SAOUHSC_02654 (Ferredoxin--NADP reductase) in Staphylococcus aureus [Q2FVP8]

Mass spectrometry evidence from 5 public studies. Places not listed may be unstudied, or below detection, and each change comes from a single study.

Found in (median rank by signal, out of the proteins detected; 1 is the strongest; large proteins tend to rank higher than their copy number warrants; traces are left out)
- cultured cells; rank 1000 of 1600 (4 studies, 680 to 1100)

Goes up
- Staphylococcus aureus NCTC 8325 cultures in exponential growth phase; 3.13 µM I16 vs DMSO, exponential phase: 1.9-fold (n=3)
- Staphylococcus aureus NCTC 8325 cultures in stationary growth phase; 3.13 µM I16 vs DMSO, stationary phase: 2-fold (n=3)

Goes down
- ciprofloxacin-sensitive Staphylococcus aureus (strain NCTC 8325 background); A549 cell infection environment vs TSB medium: 1.8-fold (n=3)